cnoX Chaperedoxin in Escherichia coli

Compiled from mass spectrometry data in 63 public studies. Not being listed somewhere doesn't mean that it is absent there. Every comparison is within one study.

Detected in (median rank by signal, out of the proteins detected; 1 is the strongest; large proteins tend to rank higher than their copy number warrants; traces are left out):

• adhered cells | #260 of 1000 (1 study)
• cultured cells (Escherichia coli with Piromyces finnis) | #330 of 1600 (1 study)
• cultured cells (Escherichia coli with Escherichia phage hildybeyeler) | #410 of 2400 (1 study)
• cultured cells (Escherichia coli with Escherichia virus T7) | #460 of 2700 (1 study)
• cultured cells | #510 of 1800 (54 studies, middle half 390 to 820)
• biofilm | #660 of 2100 (2 studies, 570 to 740)
• cultured cells (Escherichia coli with Eggerthella lenta) | #860 of 1300 (1 study)

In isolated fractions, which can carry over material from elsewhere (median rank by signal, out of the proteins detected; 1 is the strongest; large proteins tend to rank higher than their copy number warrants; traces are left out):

• cultured cells, ribosomes | #66 of 260 (1 study)
• cultured cells, insoluble fraction | #450 of 1600 (2 studies, 310 to 590)

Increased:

• Escherichia coli MG1655 cells grown in LB | dnaKJ deletion vs wild type | 6.5-fold (n=2)
• Escherichia coli MG1655 cells grown in LB | dnaKJ and lon deletion vs wild type | 8.2-fold (n=2)
• Escherichia coli K-12 cells | editing-deficient IleRS vs wild-type IleRS, both with clpB deletion and valine added | 3-fold (n=4)
• Escherichia coli K-12 cells | editing-deficient IleRS vs wild-type IleRS, both with clpB deletion and norvaline added | 2.6-fold (n=4)
• Escherichia coli K-12 cells | valine added vs no addition, editing-deficient IleRS with clpB deletion | 2.3-fold (n=4)
• Escherichia coli K-12 cells | norvaline added vs no addition, editing-deficient IleRS with clpB deletion | 2.2-fold (n=4); this study has 2 more such comparisons
• Escherichia coli K-12 DH5α cells grown in M9LB medium | early stationary phase vs exponential phase | 1.3-fold (n=3)
• OOPS interphase (protein-RNA adducts) from UV-cross-linked Escherichia coli K-12 DH5α cells grown in M9LB medium | early stationary phase vs exponential phase | 1.5-fold (n=3)
• human SNU-C5 colorectal cancer cells | EPEC-1 infection (2 h) vs uninfected | 17-fold (n=2)
• human SNU-C5 colorectal cancer cells | EPEC-2 infection (2 h) vs uninfected | 13-fold (n=2)
• human SNU-C5 colorectal cancer cells | EPEC-1 TirAA infection (2 h) vs uninfected | 18-fold (n=2)

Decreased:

• Escherichia coli K-12 cells growing in LB | 90 min outgrowth vs stationary phase (0 min) | 1.7-fold (n=2)

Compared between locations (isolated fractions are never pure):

• Escherichia coli cultured cells | outer membrane vesicles vs parent whole bacteria | 7-fold lower (n=3)